# LHCB1.3, Chlorophyll a-b binding protein 1, chloroplastic in Arabidopsis thaliana

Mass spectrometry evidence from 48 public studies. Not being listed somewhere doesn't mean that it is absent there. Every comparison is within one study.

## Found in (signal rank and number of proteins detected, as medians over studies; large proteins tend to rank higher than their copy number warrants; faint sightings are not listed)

  seedling (Arabidopsis thaliana with Actinacidiphila cocklensis) — #17 of 2400 (1 study)
  seedling (Arabidopsis thaliana with Actinacidiphila bryophytorum) — #17 of 2400 (1 study)
  leaf epidermis (Arabidopsis thaliana with Fusarium graminearum) — #29 of 3600 (1 study)
  leaf epidermis — #30 of 3700 (1 study)
  shoot — #47 of 5200 (4 studies, 2 to 880)
  leaf — #80 of 1900 (8 studies, middle half 24 to 300)
  embryo — #99 of 1900 (1 study)
  whole plant — #290 of 4600 (5 studies, 26 to 3500)
  dry seed — #240 of 2800 (1 study)
  seedling — #340 of 4300 (11 studies, middle half 15 to 1300)
  phyllosphere (Methylobacterium extorquens with Arabidopsis thaliana) — #550 of 2200 (1 study)
  rosette — #860 of 3800 (3 studies, 3 to 1200)
  root — #1200 of 6600 (3 studies, 300 to 2200)
  cell suspension culture — #2900 of 4800 (1 study)

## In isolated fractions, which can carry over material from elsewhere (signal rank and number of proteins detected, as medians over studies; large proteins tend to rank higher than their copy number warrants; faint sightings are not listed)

  chloroplasts — #18 of 2000 (2 studies, 16 to 21)
  leaf, membranes — #44 of 2600 (1 study)
  hypocotyl, membranes — #34 of 910 (1 study)
  leaf, Golgi apparatus — #98 of 730 (1 study)
  pollen, mitochondria — #130 of 880 (1 study)
  root, plasma membrane — #740 of 4800 (1 study)
  seed, polysomes — #1100 of 5300 (1 study)
  seed, monosomes — #1200 of 5900 (1 study)

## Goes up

  YFP-AFP2 overexpression vs dwa1 dwa2 double mutant, both in dwa1 dwa2 background — dry seeds of Arabidopsis thaliana — 6.4× (n=3)
  8 h white light vs 0 h (etiolated) — whole seedlings of Arabidopsis thaliana Col-0 grown 3 days in the dark — 4.6× (n=3)
  12 h white light vs 0 h (etiolated) — whole seedlings of Arabidopsis thaliana Col-0 grown 3 days in the dark — 7.8× (n=3)
  24 h white light vs 0 h (etiolated) — whole seedlings of Arabidopsis thaliana Col-0 grown 3 days in the dark — 36× (n=3)
  48 h white light vs 0 h (etiolated) — whole seedlings of Arabidopsis thaliana Col-0 grown 3 days in the dark — 85× (n=3); this study has 2 more such comparisons
  light-grown vs dark-grown — Arabidopsis thaliana cell suspension cultures — 46× (n=4)

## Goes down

  lhy cca1 mutant vs wild type, both at 15 min twilight — rosettes of Arabidopsis thaliana Col-0 plants grown in 12 h light/12 h dark — 1.5× (n=4)
  Cvi-0 vs Col-0, imbibed seeds, polysomal fraction — seeds of Arabidopsis thaliana accession Cvi-0 vs seeds of Arabidopsis thaliana accession Col-0 — 5.5× (n=3)
  150 mM NaCl for 2 days vs untreated, in Col-0 — seedlings of Arabidopsis thaliana Col-0 — 2× (n=3)
  lincomycin vs untreated, in Col-0 — 6-day-old Arabidopsis thaliana Col-0 seedlings — quantified only in Col-0 control (n=3)
  var1-1 mutant vs wild type, under cold stress at 12 °C — whole Arabidopsis thaliana plants — quantified only in WT cold (n=3)
  nitrogen starvation vs control with nitrogen — Arabidopsis thaliana Col-0 plants — 2.3× (n=4)
  carbon starvation vs control with carbon, in atg5 knockout — Arabidopsis thaliana plants — 2.4× (n=4)
  nitrogen starvation vs control with nitrogen, in atg5 knockout — Arabidopsis thaliana plants — 1.7× (n=4)
  carbon starvation vs control with carbon, in atg7 knockout — Arabidopsis thaliana plants — 3.1× (n=4)
  carbon starvation vs control with carbon, in atg8 nine-gene mutant — Arabidopsis thaliana plants — 4.1× (n=4)

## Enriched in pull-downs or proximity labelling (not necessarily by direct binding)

  YFP-PAD4 pull-down vs YFP alone — GFP-trap pull-downs from rosette leaves of Arabidopsis thaliana 6 h after Pf0-1 avrRps4 infiltration — 7× (n=4)
  SAG101-YFP pull-down vs YFP alone — GFP-trap pull-downs from rosette leaves of Arabidopsis thaliana 6 h after Pf0-1 avrRps4 infiltration — 11× (n=4)
  Tic22-TurboID vs no TurboID, Col-0, high light — streptavidin pull-downs of biotinylated proteins from leaves of Arabidopsis thaliana plants — quantified only in Tic22-TID Col-0 HL (n=3)
  Tic22-TurboID vs no TurboID, rbl10 mutant, high light — streptavidin pull-downs of biotinylated proteins from leaves of Arabidopsis thaliana plants — quantified only in Tic22-TID rbl10 HL (n=3)
  SWP73B-YFP pull-down vs YFP-only control — anti-GFP pull-downs from three-week-old Arabidopsis thaliana plants — 5.8× (n=6)
  SWI3D-YFP pull-down vs YFP-only control — anti-GFP pull-downs from three-week-old Arabidopsis thaliana plants — 2.6× (n=3)
  NRL5-miniTurbo pull-down vs promoter-only YFP-miniTurbo, both under low water potential — miniTurbo proximity-labelling pull-downs from Arabidopsis thaliana seedlings — 2× (n=4)